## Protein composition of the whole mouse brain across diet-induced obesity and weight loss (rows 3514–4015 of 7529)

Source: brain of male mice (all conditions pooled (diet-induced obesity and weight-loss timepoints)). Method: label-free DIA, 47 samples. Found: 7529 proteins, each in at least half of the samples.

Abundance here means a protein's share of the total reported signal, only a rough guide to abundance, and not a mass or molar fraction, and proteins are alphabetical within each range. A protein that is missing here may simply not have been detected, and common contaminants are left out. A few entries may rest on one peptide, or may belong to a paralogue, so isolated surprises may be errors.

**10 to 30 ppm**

- Abcb9
- Abcc9
- Abhd11
- Abhd4
- Abl2
- Acbd3
- Acp2
- Acsm4
- Adar
- Adcy1
- Adcyap1r1
- Adgrb3
- Adpgk
- Afg1l
- Agpat5
- Aifm3
- Akt1
- Akt1s1
- Alg5
- Amacr
- Amdhd2
- Amt
- Anapc4
- Ankmy2
- Ano8
- Anpep
- Ap1s2
- Apc
- Arhgap39
- Arhgef1
- Arhgef33
- Arl15
- Arl6
- Armc6
- Armcx3
- Armt1
- Arpc1b
- Arvcf
- Aspscr1
- Atat1
- Atg16l1
- Atp2c1
- Atp9b
- Bcar1
- Bcas2
- Bckdhb
- Birc6
- Bmpr2
- Bnip1
- Bpgm
- Bpnt2
- Brcc3
- Brip1
- Bscl2
- C1qtnf4
- Camsap1
- Cast
- Castor2
- Cc2d1a
- Ccdc25
- Ccdc47
- Cck
- Ccz1
- Cd34
- Cd63
- Cdh10
- Cdh11
- Cdh4
- Cdk18
- Celsr2
- Celsr3
- Cetn2
- Cfdp1
- Chid1
- Chmp2b
- Chmp5
- Cldn10
- Cldn12
- Clec2l
- Clip3
- Cmip
- Cmtm4
- Cnot10
- Cnot2
- Cnpy3
- Coa7
- Cog6
- Col4a1
- Commd6
- Commd7
- Cpd
- Cpeb2
- Cpne9
- Creld1
- Csad
- Csdc2
- Ctsz
- Cuedc2
- Dap3
- Dcun1d4
- Dcxr
- Ddhd1
- Ddhd2
- Dennd10
- Depdc5
- Dgkq
- Dhcr7
- Dhdh
- Dhrs4
- Dhx30
- Diaph1
- Dkc1
- Dmwd
- Dnajc30
- Dnajc8
- Doc2a
- Dock10
- Drap1
- Dtymk
- Dyrk1a
- Edil3
- Elmo1
- Emc10
- Eogt
- Ephb2
- Eppk1
- Eps8l2
- Erg28
- F8a1
- Fads1
- Faf1
- Fam171b
- Fam219a
- Fam234a
- Fam81a
- Fbxo30
- Fgfr1op2
- Fhip2a
- Fhit
- Fibp
- Fkbp5
- Flnb
- Fmr1
- Gabpa
- Gabrb1
- Gadd45gip1
- Gale
- Galk2
- Galm
- Gamt
- Gas2l1
- Gcsh
- Gdpd5
- Get1
- Gfod1
- Gng13
- Gng8
- Gns
- Golga7
- Gpaa1
- Gpat4
- Gprin3
- Gramd1b
- Grid1
- Grik2
- Grin2a
- Grk6
- Grm4
- Grsf1
- Gsdme
- Gstt1
- Gstt3
- Gtf2a2
- Gtpbp1
- Gys1
- H2-D1
- Haghl
- Hecw2
- Hemk2
- Herc4
- Hhatl
- Hif1an
- Hip1
- Htatip2
- Htatsf1
- Iah1
- Iba57
- Ica1l
- Icmt
- Ik
- Il1rap
- Ilkap
- Impa2
- Inpp5j
- Ints1
- Iqcb1
- Iqgap2
- Iscu
- Jakmip1
- Jam2
- Jup
- Katna1
- Kcnab3
- Kcnd3
- Kcnip2
- Kcnt1
- Kctd4
- Kctd8
- Kdm1a
- Khdrbs2
- Ktn1
- Lactb2
- Lama5
- Lamtor2
- Larp6
- Lbh
- Lgmn
- Limch1
- Limd2
- Litaf
- Lmtk3
- Lrp1b
- Lrrc8d
- Lrrfip2
- Lrrtm2
- Lrsam1
- Lsm2
- Lsm8
- Luc7l3
- Lyn
- Lypd1
- Lysmd1
- Lyst
- Macrod2
- Maged1
- Mbnl1
- Mea1
- Megf9
- Metap1
- Mfge8
- Mia3
- Micos13
- Mindy1
- Mix23
- Mlst8
- Mmgt1
- Mprip
- Mpz
- Mrc2
- Mrpl13
- Mrpl16
- Mrpl21
- Mrpl39
- Mrpl40
- Mrpl45
- Mrpl46
- Mrpl49
- Mrpl50
- Mrpl55
- Mrpl58
- Mrps10
- Mrps27
- Mrps5
- Mrps9
- Mtif2
- Mtnd4
- Mycbp
- Mycbp2
- Myl1
- Naa10
- Naa50
- Naalad2
- Nanp
- Nat8l
- Ncbp1
- Ncor2
- Ndufaf1
- Nek7
- Nenf
- Nherf2
- Nhlrc2
- Nipa1
- Nme8
- Nolc1
- Npr2
- Nsmf
- Nt5c3b
- Ntng1
- Nudcd1
- Nudt16
- Nudt16l1
- Nudt9
- Nup155
- Nwd2
- Osbpl10
- Osgep
- Oxnad1
- Oxsm
- Pacsin3
- Papss1
- Parva
- Patj
- Pcmtd1
- Pcnx2
- Pcsk2
- Pde12
- Pde4c
- Pde4d
- Pds5a
- Pex14
- Pex19
- Pgm2
- Phactr4
- Phka1
- Phkb
- Phospho1
- Phykpl
- Pigk
- Pik3r1
- Pip4p1
- Pir
- Pkig
- Plcb3
- Plekha2
- Plekha6
- Plppr1
- Plppr3
- Plxna2
- Plxnc1
- Pogz
- Polr2b
- Polr2j
- Pon2
- Ppcdc
- Ppfibp1
- Ppie
- Ppip5k1
- Ppm1l
- Ppp1r11
- Ppp1r13b
- Ppp2r2d
- Ppp6r3
- Pqbp1
- Prdx4
- Prex1
- Prkab1
- Prpf3
- Prpf31
- Prpf4
- Prpf40a
- Prr3
- Prrc1
- Ptdss2
- Ptp4a1
- Ptpn1
- Ptprj
- Pym1
- Rab11fip2
- Rab30
- Rabac1
- Ramac
- Ranbp9
- Rbm17
- Rbm25
- Rbmxl1
- Rell2
- Rem2
- Reps1
- Rgs10
- Rhot2
- Rims2
- Rit2
- Rmnd1
- Rpap3
- Rpl22l1
- Rpl37a
- Rps6ka5
- Rtn4rl1
- Rwdd4
- Ryr1
- Scfd2
- Scn4b
- Scn8a
- Sdcbp
- Sdf2l1
- Sdhc
- Sec11a
- Sec24a
- Sec61a1
- Sel1l
- Selenof
- Sema7a
- Serpina1a/Serpina1c
- Serpina3k
- Serpini1
- Sestd1
- Sf3b5
- Shfl
- Sirt5
- Slc13a5
- Slc20a1
- Slc22a17
- Slc25a40
- Slc25a42
- Slc30a1
- Slc6a3
- Slc9a7
- Sltm
- Smarca5
- Smarcd1
- Smcr8
- Smim1
- Smndc1
- Smyd5
- Snapin
- Snf8
- Snrk
- Snrnp40
- Snupn
- Snw1
- Snx15
- Sorl1
- Sparc
- Spart
- Spcs1
- Spcs3
- Spock2
- Srpk1
- Srsf6
- Ssrp1
- Stk11
- Strada
- Strbp
- Supt4h1a/Supt4h1b
- Sypl1
- Syt17
- Syt9
- Tars2
- Tatdn1
- Tbc1d15
- Tbcd
- Tbk1
- Tbl1xr1
- Tenm4
- Thnsl2
- Thyn1
- Tiam1
- Tk2
- Tmed2
- Tmem121b
- Tmem132a
- Tmem222
- Tmem230
- Tomm7
- Tpd52l1
- Trappc10
- Trappc11
- Trappc13
- Trim46
- Trip12
- Tsc1
- Ttbk1
- Ttc19
- Ttc38
- Tubgcp2
- Tubgcp3
- Ubap2l
- Ube2h
- Ube4a
- Ube4b
- Ubl5
- Uck1
- Ufsp2
- Umps
- Unc119b
- Uqcc3
- Uqcc4
- Uros
- Usp8
- Vma22
- Vmp1
- Vps26c
- Vps8
- Vwa1
- Washc2
- Washc5
- Wbp11
- Wdr45
- Wdr5
- Wdr6
- Xkr4
- Xrn2
- Yif1b
- Yy1
- Zdhhc17
- Zdhhc5
- Zer1
- Znf207
- Znf326
- Znf428
- Zw10
- Zyg11b